## Bile acid composition of liver from control mice on a choline-deficient high-fat diet

Livers were taken from control mice with floxed but intact Tcf7l2 after eight weeks on a choline-deficient, amino acid-defined high-fat diet, a model of steatohepatitis with fibrosis. Bile acids were extracted in methanol and quantified by targeted LC-MS/MS. The liver synthesizes primary bile acids from cholesterol, conjugates them with taurine in mice, and also takes up bile acids returning from the gut.

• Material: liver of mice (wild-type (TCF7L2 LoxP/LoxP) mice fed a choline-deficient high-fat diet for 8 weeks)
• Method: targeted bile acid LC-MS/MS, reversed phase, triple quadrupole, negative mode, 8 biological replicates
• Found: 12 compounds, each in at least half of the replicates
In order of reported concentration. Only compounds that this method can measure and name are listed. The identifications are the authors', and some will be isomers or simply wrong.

| rank | metabolite | detected in |
| --- | --- | --- |
| 1 | Tauro-beta-muricholic acid | 8/8 |
| 2 | Taurocholic acid | 8/8 |
| 3 | beta-Muricholic acid | 8/8 |
| 4 | Taurodeoxycholic acid | 8/8 |
| 5 | Tauro-omega-muricholic acid | 6/8 |
| 6 | Taurochenodeoxycholic acid | 8/8 |
| 7 | Cholic acid | 8/8 |
| 8 | omega-Muricholic acid | 8/8 |
| 9 | Tauroursodeoxycholic acid | 8/8 |
| 10 | alpha-Muricholic acid | 8/8 |
| 11 | Tauro-alpha-muricholic acid | 6/8 |
| 12 | Taurolithocholic acid | 8/8 |

Tauro-beta-muricholic acid and taurocholic acid dominate, with unconjugated beta-muricholic acid next. Taurodeoxycholic acid, a secondary bile acid formed by gut bacteria from cholic acid, is present and reflects enterohepatic return to the liver.